== PA5281, Probable hydrolase, Pseudomonas aeruginosa ==

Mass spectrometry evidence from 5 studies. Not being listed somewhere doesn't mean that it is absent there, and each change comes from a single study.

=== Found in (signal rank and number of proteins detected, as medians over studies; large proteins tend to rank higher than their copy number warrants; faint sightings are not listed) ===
• cultured cells  #1700 of 3800 (5 studies, 1200 to 2200)
• cultured cells (Pseudomonas aeruginosa with Pseudomonas phage phiKZ)  #2300 of 3300 (1 study)

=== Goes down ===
• oxaborole-resistant mutant 10 vs wild type [Pseudomonas aeruginosa cultured in LB medium to early stationary phase]: 1.7× (n=4)
• oxaborole-resistant mutant 11 vs wild type [Pseudomonas aeruginosa cultured in LB medium to early stationary phase]: 1.8× (n=4)